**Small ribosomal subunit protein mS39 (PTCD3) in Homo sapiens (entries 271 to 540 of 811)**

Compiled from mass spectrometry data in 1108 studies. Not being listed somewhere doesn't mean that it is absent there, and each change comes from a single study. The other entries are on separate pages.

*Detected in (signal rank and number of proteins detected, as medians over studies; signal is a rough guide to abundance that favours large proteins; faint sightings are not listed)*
NCI-H929 cells	#2200 of 8500 (1 study)
N/TERT keratinocytes	#1600 of 4700 (1 study)
SUM159PT cells	#1800 of 5600 (5 studies, 1100 to 3600)
LNCaP-abl cells	#1000 of 1900 (1 study)
CD8+ CAR-T cells	#1900 of 6400 (1 study)
DAOY cells	#1800 of 5900 (2 studies, 1300 to 2400)
Patu-T cells	#1300 of 2800 (1 study)
kidney cortex	#1600 of 4600 (2 studies, 1600 to 1700)
C-28/I2 cells	#1500 of 3800 (1 study)
MDA-MB-415 cells	#1500 of 4000 (1 study)
trophoblast stem cells	#1800 of 5200 (2 studies, 1700 to 1800)
CD34+ bone marrow cells	#1600 of 4100 (1 study)
U1 cells (Homo sapiens with Human immunodeficiency virus 1)	#1900 of 6400 (1 study)
VCaP cells	#1900 of 6300 (2 studies, 1300 to 2600)
luminal progenitor cells	#1900 of 5800 (1 study)
SK-MEL-147 cells	#2200 of 8000 (1 study)
lentoid bodies	#2300 of 8700 (1 study)
MDA-MB-231 cells	#1700 of 4900 (31 studies, middle half 1600 to 2100)
iPSC-derived neurons	#2000 of 6800 (6 studies, 520 to 2300)
low-grade serous ovarian carcinoma cell lines	#1800 of 5500 (1 study)
interventricular septum	#1800 of 5400 (1 study)
SUIT-2.028 cells	#1000 of 1700 (1 study)
HAP1 cells	#2100 of 7000 (12 studies, middle half 1200 to 2300)
brain microvascular endothelial cells	#1700 of 4900 (5 studies, 1400 to 2300)
JeKo-1 cells	#1800 of 5500 (1 study)
HFFF2 cells	#2000 of 6700 (1 study)
HUVEC	#2000 of 6500 (5 studies, 1400 to 3000)
iPSC-derived astrocytes (Homo sapiens with JC polyomavirus)	#2100 of 7600 (1 study)
SNU-423 cells	#2000 of 6600 (1 study)
Ramos cells	#1700 of 4500 (5 studies, 980 to 1800)
HFFF2 cells (Homo sapiens with Human betaherpesvirus 5)	#2000 of 6800 (1 study)
UT-7 cells	#1900 of 5900 (1 study)
HPAF-II cells	#1700 of 4900 (1 study)
SK-BR-3 cells	#1900 of 5600 (3 studies, 600 to 3400)
MV4-11 cells	#2000 of 6300 (6 studies, 1400 to 2600)
UMRC-2 cells	#1200 of 2400 (1 study)
naive pluripotent stem cells	#1600 of 4300 (1 study)
stem cell-derived islets	#1700 of 4700 (1 study)
JHOC-5 cells	#2100 of 6900 (2 studies, 2000 to 2200)
PeTa cells	#1500 of 3700 (1 study)
MM6 cells	#1900 of 5900 (1 study)
143B cells	#1700 of 4500 (1 study)
AML cells	#1900 of 5800 (4 studies, 780 to 2700)
adipocytes	#1500 of 3700 (2 studies, 390 to 2700)
HT-1080 cells	#1800 of 5000 (5 studies, 1300 to 2600)
CHLA-266 cells	#1300 of 2700 (1 study)
diffuse intrinsic pontine glioma cells	#1300 of 2600 (1 study)
EA.hy926 cells	#2200 of 7900 (2 studies, 2100 to 2300)
skin organoid epidermis	#2100 of 7100 (1 study)
iPSC-derived endothelial cells	#2100 of 6700 (1 study)
pancreatic islets	#1900 of 5800 (2 studies, 1800 to 2000)
prostate cancer organoids	#2100 of 7100 (1 study)
Huh7 xenograft tumor (Homo sapiens with Mus musculus)	#1700 of 4400 (1 study)
glioblastoma stem cells	#1400 of 2900 (2 studies, 1100 to 1600)
KBM-7 cells	#2200 of 7500 (1 study)
NCI-H292 cells	#1100 of 2000 (1 study)
LX-2 cells	#2200 of 7300 (2 studies, 1800 to 2600)
retinal pigment epithelium	#2200 of 7100 (1 study)
fibroblasts (Homo sapiens with Murine respirovirus)	#2200 of 7300 (1 study)
A375 cells	#2000 of 6000 (13 studies, middle half 1700 to 2400)
renal proximal tubular epithelial cells	#2200 of 7500 (1 study)
cholangiocytes	#2200 of 7500 (1 study)
dentate gyrus	#1800 of 4900 (1 study)
SF188 cells	#1400 of 2800 (1 study)
Huh7 cells (Homo sapiens with Severe acute respiratory syndrome coronavirus 2)	#2000 of 5900 (2 studies, 1400 to 2600)
myocardium	#1400 of 2800 (1 study)
SK-HEP-1 cells	#1600 of 3600 (1 study)
Hs 578T cells	#2000 of 5600 (2 studies, 1100 to 2800)
bronchial epithelial cells	#1800 of 4600 (2 studies, 1300 to 2200)
HCC1937 cells	#1700 of 4100 (1 study)
Capan-2 cells	#1800 of 4900 (1 study)
renal proximal tubular epithelial cells (Homo sapiens with BK polyomavirus)	#2300 of 7500 (1 study)
BT-549 cells	#2000 of 5900 (4 studies, 1600 to 2300)
NCI-H1975 cells	#1900 of 5500 (2 studies, 1500 to 2300)
HaCaT cells	#1800 of 4900 (6 studies, 1400 to 2400)
nasal epithelium ALI culture	#1700 of 4300 (1 study)
tumor	#2100 of 6200 (1 study)
transplanted colon organoids	#1800 of 4700 (1 study)
Kasumi-1 cells	#1800 of 4500 (3 studies, 1300 to 2100)
breast tumor	#1800 of 4700 (4 studies, 1500 to 2500)
iPSC-derived podocytes	#1500 of 3400 (1 study)
nasal epithelium ALI culture (Homo sapiens with Severe acute respiratory syndrome coronavirus 2)	#1700 of 4300 (1 study)
exocrine pancreas	#2000 of 5800 (2 studies, 2000 to 2100)
A549 cells (Homo sapiens with Influenza B virus)	#1900 of 5300 (1 study)
DU145 cells	#2100 of 6200 (2 studies, 1800 to 2400)
HK-2 cells	#1800 of 4600 (2 studies, 1700 to 2000)
bone marrow plasma cells	#1900 of 4900 (2 studies, 1700 to 2000)
SKOV3-IP1 cells	#2100 of 6300 (1 study)
C3A cells	#1600 of 3400 (1 study)
Huh-7 Lunet cells	#1400 of 2700 (1 study)
Purkinje cells	#1600 of 3400 (1 study)
neural stem cells	#2500 of 8400 (2 studies, 2100 to 2800)
Mono-Mac-6 cells	#2100 of 6000 (1 study)
neural progenitor cells	#2300 of 7300 (3 studies, 2000 to 2800)
RPMI-8226 cells	#2100 of 6200 (2 studies, 1900 to 2400)
SK-MEL-239 cells	#1800 of 4700 (1 study)
OMM2.3 cells	#1500 of 3300 (1 study)
AML blasts	#2100 of 5800 (2 studies, 1900 to 2200)
NUGC cells	#1300 of 2200 (1 study)
granulosa cells	#1800 of 4600 (3 studies, 1300 to 2800)
ARPE-19 cells	#2200 of 6600 (2 studies, 2100 to 2300)
intestinal organoid monolayers (Homo sapiens with microbial community)	#2200 of 6300 (1 study)
H460 cells	#1900 of 4800 (2 studies, 1700 to 2000)
metastatic pancreatic ductal adenocarcinoma tumor	#2300 of 7000 (1 study)
AC16 cells	#2200 of 6500 (2 studies, 1900 to 2500)
patient-derived glioblastoma cells	#1700 of 4100 (1 study)
medulloblastoma	#2400 of 7700 (2 studies, 2100 to 2600)
right atrial appendage	#1700 of 3900 (1 study)
NCI-H838 cells	#1500 of 3100 (1 study)
HEK293T cells (Homo sapiens with Severe acute respiratory syndrome coronavirus 2)	#2000 of 5200 (1 study)
U251 cells	#2200 of 6600 (2 studies, 2200 to 2300)
HPNE cells	#1900 of 4900 (1 study)
LGG275 astrocytoma cells	#2000 of 5300 (1 study)
kidney	#1800 of 4200 (4 studies, 1400 to 1900)
stem cell-derived cardiomyocyte aggregates	#1700 of 4000 (1 study)
ovarian carcinoma	#1800 of 4400 (1 study)
imBMEP-A cells	#1600 of 3500 (1 study)
QBI-293 cells	#2300 of 7000 (1 study)
HPAC cells	#2200 of 6100 (1 study)
MM.1S cells	#2100 of 5600 (8 studies, middle half 1700 to 2300)
OCI-AML3 cells	#1800 of 4300 (3 studies, 1200 to 2000)
AGS cells	#2000 of 5300 (3 studies, 1200 to 2300)
liver spheroids	#2100 of 5900 (1 study)
RPE1 cells	#2000 of 5100 (2 studies, 1900 to 2100)
pluripotent stem cells	#2100 of 5600 (1 study)
HEL cells	#2100 of 5500 (1 study)
A-498 cells	#2400 of 7400 (1 study)
amniotic fluid cells	#1500 of 2700 (1 study)
prefrontal cortex	#2600 of 8500 (1 study)
podocytes	#1400 of 2700 (2 studies, 1400 to 1500)
glioblastoma primary cells	#1600 of 3200 (1 study)
iPSC-derived cardiomyocyte differentiation culture	#1900 of 4400 (1 study)
placenta barrier model	#2400 of 7000 (1 study)
ACH-3P cells	#1400 of 2600 (1 study)
KURAMOCHI cells	#2000 of 5100 (1 study)
ABC-1 cells	#1600 of 3300 (1 study)
fibroblasts	#2100 of 5700 (6 studies, 1500 to 3300)
mesenchymal stem cells	#2200 of 6300 (3 studies, 1600 to 4300)
pancreatic stroma	#2100 of 5300 (1 study)
A549-ACE2 cells (Homo sapiens with Severe acute respiratory syndrome-related coronavirus)	#2100 of 5700 (1 study)
A549 cells (Homo sapiens with Severe acute respiratory syndrome coronavirus 2)	#1800 of 4100 (4 studies, 1600 to 2200)
cytotrophoblast progenitor cells	#1500 of 2900 (1 study)
LN-229 cells	#1500 of 2900 (1 study)
1411H cells	#1300 of 2100 (1 study)
SK-N-SH cells	#1600 of 3300 (1 study)
foreskin fibroblasts	#2000 of 5100 (2 studies, 1600 to 2500)
LP-1 cells	#2600 of 8100 (1 study)
MKN cells	#1400 of 2200 (1 study)
SW48 cells	#1700 of 3400 (1 study)
colon	#1900 of 4400 (5 studies, 1100 to 2700)
OVCAR-8 cells	#2300 of 6300 (2 studies, 1900 to 2700)
ERα-CALUX cells	#2000 of 4700 (1 study)
DLD-1 cells	#2000 of 4600 (7 studies, 1600 to 2200)
HLE-B3 cells	#2000 of 4600 (1 study)
jejunal enteroids	#2400 of 6700 (1 study)
SGBS preadipocytes	#1500 of 2600 (1 study)
pancreatic duct-like organoids	#2100 of 5200 (2 studies, 1800 to 2400)
U937 cells	#2100 of 5400 (6 studies, 1700 to 2800)
cortical organoids	#2000 of 4900 (4 studies, 2000 to 2600)
MKN45 cells	#1400 of 2400 (1 study)
chronic lymphocytic leukemia cells	#1800 of 3800 (3 studies, 1700 to 2900)
dermal lymphatic endothelial cells	#2000 of 4600 (1 study)
aortic endothelial cells	#2300 of 6100 (2 studies, 1800 to 2800)
embryoid bodies	#2500 of 7200 (1 study)
dermal fibroblasts	#2200 of 5800 (7 studies, 1500 to 4000)
hTERT RPE-1 cells	#2500 of 7100 (3 studies, 2100 to 3400)
iPSC-derived dopaminergic neurons	#2800 of 8800 (1 study)
jejunal enterocytes	#2300 of 6200 (1 study)
epidermal keratinocytes	#1700 of 3400 (2 studies, 1000 to 2400)
ReN-derived astrocytes	#1400 of 2300 (1 study)
brain endothelial cells	#2700 of 8500 (1 study)
medulloblastoma tumor	#2700 of 8300 (1 study)
IGROV1 cells	#2100 of 5200 (1 study)
bile duct	#2000 of 4600 (1 study)
adrenal gland	#2400 of 6300 (3 studies, 1800 to 3200)
NUGC-4 cells	#1400 of 2300 (1 study)
liver metastasis	#2500 of 7000 (1 study)
LM3 cells	#2200 of 5300 (1 study)
AMO-1 cells	#2200 of 5300 (1 study)
HepaRG cells	#1400 of 2200 (3 studies, 1400 to 1600)
endothelial colony forming cells	#2700 of 8300 (1 study)
skeletal muscle myotubes	#1700 of 3400 (2 studies, 1700 to 1800)
hepatocyte-like cells	#1700 of 3300 (1 study)
neuroepithelial stem cells	#1700 of 3200 (1 study)
white matter	#2500 of 6900 (1 study)
soleus muscle	#2100 of 4700 (2 studies, 1500 to 2700)
bronchial epithelial cells (Homo sapiens with Severe acute respiratory syndrome coronavirus 2)	#2200 of 5400 (1 study)
SK-MEL-2 cells	#2400 of 6600 (1 study)
SUP-T1 cells	#1600 of 2700 (2 studies, 1400 to 1700)
THP-1 macrophages	#2100 of 4900 (7 studies, 1600 to 3100)
SK-OV-3 cells	#2100 of 4800 (3 studies, 1800 to 2500)
lung endothelial cells	#2800 of 8500 (1 study)
THP-1 cells (Homo sapiens with Semliki Forest virus)	#2100 of 4900 (1 study)
HFFF-TERT fibroblasts	#2500 of 6900 (2 studies, 2400 to 2600)
hepatic stellate cells	#2400 of 6400 (1 study)
mobilized peripheral blood CD34+ cells	#2800 of 8300 (1 study)
Hep3B2.1-7 cells	#2500 of 6600 (1 study)
induced regulatory T cells	#1800 of 3500 (1 study)
NCI-H2030 cells	#2300 of 5600 (2 studies, 2200 to 2400)
HCT-15 cells	#2300 of 5900 (2 studies, 1900 to 2800)
A1847 cells	#2000 of 4400 (1 study)
kidney endothelial cells	#2800 of 8500 (1 study)
HaCaT cells (Homo sapiens with Human alphaherpesvirus 1)	#2300 of 5800 (1 study)
pancreas	#2400 of 6200 (3 studies, 2300 to 3400)
Burkitt lymphoma tumor	#2100 of 4900 (1 study)
bronchial epithelial cells (Homo sapiens with Severe acute respiratory syndrome-related coronavirus)	#2300 of 5400 (1 study)
temporal artery	#2000 of 4200 (1 study)
Hs 766T cells	#1600 of 2700 (1 study)
ES-2 cells	#2200 of 4800 (1 study)
olfactory neuroepithelial cells	#1700 of 2900 (1 study)
choroid plexus organoids	#2500 of 6300 (1 study)
T cells	#2000 of 4000 (5 studies, 1600 to 2500)
JSQ-3 cells	#1800 of 3300 (1 study)
pancreatic neuroendocrine neoplasm	#2600 of 7000 (1 study)
microglia	#2600 of 7200 (1 study)
iPSC-derived cortical neurons	#2300 of 5500 (2 studies, 2000 to 2600)
skeletal muscle	#1700 of 2800 (10 studies, middle half 1300 to 2000)
T47D cells	#2200 of 4800 (7 studies, 730 to 2400)
SK-N-SH cells (Homo sapiens with West Nile virus)	#1800 of 3200 (1 study)
OVSAHO cells	#2200 of 5000 (1 study)
Ishikawa cells	#2300 of 5400 (2 studies, 2100 to 2500)
leukemic stem/progenitor cells	#2800 of 7800 (1 study)
synovial fibroblasts	#2400 of 6000 (1 study)
HD-MB03 cells	#2100 of 4300 (2 studies, 1900 to 2300)
activated CD4+ T cells	#1900 of 3400 (1 study)
A375R cells	#2400 of 5600 (1 study)
HFF-1 cells	#2700 of 7200 (2 studies, 2000 to 3300)
trophectoderm stem cells	#1700 of 3000 (1 study)
hematopoietic stem cells	#1900 of 3500 (1 study)
PEER cells	#1800 of 3400 (1 study)
ovarian tumor	#2700 of 7300 (3 studies, 2300 to 2800)
HCCLM3 cells	#2400 of 5800 (1 study)
kidney organoids	#2100 of 4200 (1 study)
SK-N-SH cells (Homo sapiens with Japanese encephalitis virus)	#1800 of 3200 (1 study)
iPSC-derived macrophages	#2200 of 4500 (4 studies, 1800 to 2600)
bone marrow mesenchymal stromal cells	#2200 of 4800 (2 studies, 2100 to 2300)
HBEC3-KT cells	#2200 of 4600 (1 study)
hepatocytes	#2000 of 3800 (6 studies, 1300 to 3100)
liver endothelial cells	#3000 of 8400 (1 study)
OE33 cells	#2200 of 4600 (2 studies, 1900 to 2500)
PL45 cells	#1600 of 2500 (1 study)
DKFZ-BT40 cells	#2400 of 5600 (1 study)
skull bone marrow	#2100 of 4300 (1 study)
colon mucosa	#2000 of 3700 (4 studies, 1600 to 2600)
DKFZ-BT66 cells	#2500 of 5700 (1 study)
CD8+ T cells	#1800 of 2900 (1 study)
hepatic progenitor cells	#1900 of 3400 (1 study)
EBC-1 cells	#2700 of 7100 (1 study)
HFFF-TERT fibroblasts (Homo sapiens with Vaccinia virus)	#2700 of 6900 (2 studies, 2400 to 3000)
ALL-SIL cells	#1900 of 3300 (1 study)
2102Ep cells	#1800 of 3200 (1 study)
Panc-1 cells	#2700 of 6600 (5 studies, 1700 to 3400)
myotubes	#1600 of 2500 (1 study)
colorectal tumor	#2100 of 4000 (5 studies, 1800 to 2800)
C1R cells	#1600 of 2200 (1 study)
RERF-LC-KJ cells	#1900 of 3300 (1 study)
cardiac endothelial cells	#3000 of 8400 (1 study)
brainstem	#2100 of 4000 (1 study)
SK-N-SH cells (Homo sapiens with Severe acute respiratory syndrome coronavirus 2)	#2300 of 4600 (1 study)
SeAx cells	#2000 of 3500 (1 study)
lung microvascular endothelial cells	#2300 of 4600 (1 study)
skin-derived mast cells	#2100 of 4100 (1 study)
MFM223 and MDA-MB-231 cells	#2800 of 6900 (1 study)
Ewing sarcoma cells	#2900 of 7300 (1 study)
endometrium	#2100 of 4000 (1 study)
NCI-H1568 cells	#2800 of 7200 (1 study)
QH cells	#2000 of 3500 (1 study)
brain	#2500 of 5700 (2 studies, 2000 to 3100)
HFF cells infected with parasites (Toxoplasma gondii with Homo sapiens)	#2100 of 4000 (1 study)
Tig120 fibroblasts	#2000 of 3500 (1 study)